Homo sapiens Stromelysin-2 (MMP10) [P09238]

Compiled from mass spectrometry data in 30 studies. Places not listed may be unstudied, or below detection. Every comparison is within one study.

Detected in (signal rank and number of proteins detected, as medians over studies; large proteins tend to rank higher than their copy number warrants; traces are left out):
• nasal epithelium ALI culture  #440 of 4300 (1 study)
• sputum  #400 of 2600 (1 study)
• nasal mucosa  #670 of 4000 (1 study)
• nasal epithelium ALI culture (Homo sapiens with Severe acute respiratory syndrome coronavirus 2)  #780 of 4300 (1 study)
• olfactory mucosa  #880 of 3300 (1 study)
• nasal secretions  #730 of 1400 (1 study)
• amniotic fluid  #1100 of 1800 (1 study)
• head and neck squamous cell carcinoma tumor  #3900 of 9200 (1 study)
• lung tumor  #3600 of 6800 (2 studies, 3100 to 4000)
• pancreatic tumor  #4200 of 7600 (1 study)
• choroid plexus organoids  #4000 of 6300 (1 study)
• metastatic pancreatic ductal adenocarcinoma tumor  #4400 of 7000 (1 study)
• A2780 cells  #5000 of 7300 (1 study)

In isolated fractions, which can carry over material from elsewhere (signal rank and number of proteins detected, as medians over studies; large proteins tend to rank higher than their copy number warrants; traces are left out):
• keratinocytes, culture medium  #83 of 1600 (1 study)
• bronchial epithelial cells, mucus  #150 of 4000 (1 study)
• SW1573 cells, culture medium  #120 of 970 (1 study)
• nasal epithelial cells, mucus  #260 of 4000 (1 study)
• H2228 cells, culture medium  #250 of 1300 (1 study)
• HaCaT cells, culture medium  #240 of 1100 (1 study)
• HUVEC, culture medium  #440 of 3100 (1 study)
• HNSCC cell lines, culture medium  #450 of 3000 (1 study)
• amniotic fluid, extracellular vesicles  #650 of 4100 (2 studies, 570 to 740)
• cancer-associated fibroblasts, culture medium  #770 of 4100 (1 study)
• colorectal cancer organoids, culture medium  #1100 of 3700 (1 study)

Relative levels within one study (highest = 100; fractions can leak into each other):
• cancer-associated fibroblasts culture medium 100, lung cancer cell lines culture medium 62, colorectal cancer cell lines culture medium 55, pancreatic cancer cell lines culture medium 45

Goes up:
• primary human alveolar type 2 epithelial cells cultured in decellularized human lung slices (newly synthesized proteins) | TGF-β1 (2 ng/ml, days 7-13) vs untreated, both at day 13 | quantified only in TGF-β1 day 13 (n=4)
• culture medium of human articular cartilage explants | inflammatory cytokines (TNF-alpha, IL-6, sIL-6R) vs untreated | 23× (n=3, technical repeats)
• culture medium of human articular cartilage explants | cytokines plus injury vs untreated | 10× (n=3, technical repeats)
• choroid plexus organoids grown from a human stem cell line | 1% O2 for 24 h then 24 h normoxia vs healthy normoxia | 3.2× (n=9)
• secreted proteins in serum-free conditioned medium of human HS-5 bone marrow stromal cells | LYN knockout vs wild type | quantified only in LYN KO (n=3)
• early-stage non-small cell lung cancer tumours | squamous cell carcinoma vs adenocarcinoma | 2.3× (n=32)
• human MCF-7 breast cancer cells | FGF2 (24 h) vs control | quantified only in FGF2 24 h (n=3)
• human MCF-7 breast cancer cells | FGF4 (24 h) vs control | quantified only in FGF4 24 h (n=3)
• conditioned medium of immortalized Duchenne muscular dystrophy human myotubes | TGFb1 (20 ng/ml, 5 h) vs untreated, both with control siRNA | 4.9× (n=3)
• full-thickness skin biopsies from leg wounds of healthy older adults | 2 days after wounding vs 1 day after wounding | 2× (n=14)
• full-thickness skin biopsies from leg wounds of healthy older adults | 7 days after wounding vs 1 day after wounding | 1.9× (n=14)
• human TOV-112D ovarian cancer cells treated with transfection reagent | tRNALeu(TAA) transfection vs no tRNA, both with 100 nM camptothecin | 1.8× (n=3)

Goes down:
• primary human nasal epithelial cells differentiated at air-liquid interface | SARS-CoV-2 infection (72 h) vs mock infection | 1.6× (n=6)
• sputum of people with cystic fibrosis | ELX/TEZ/IVA treatment vs baseline before treatment | 1.6× (n=23)

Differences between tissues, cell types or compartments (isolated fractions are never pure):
• Homo sapiens culture medium | CAF secretome vs colorectal cancer cell secretome | 1.9× higher (n=9)